## Kinesin family member 15 (KIF15) in Sus scrofa

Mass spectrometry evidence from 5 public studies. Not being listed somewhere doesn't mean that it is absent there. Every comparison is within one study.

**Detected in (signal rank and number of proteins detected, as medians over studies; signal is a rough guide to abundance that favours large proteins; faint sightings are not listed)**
anterior pituitary cells	rank 1500 of 6400 (1 study)
granulosa cells	rank 1900 of 4300 (1 study)
peripheral blood mononuclear cells	rank 1900 of 2800 (1 study)
pancreatic ductal organoids	rank 3200 of 8300 (1 study)
pancreas	rank 3400 of 6000 (1 study)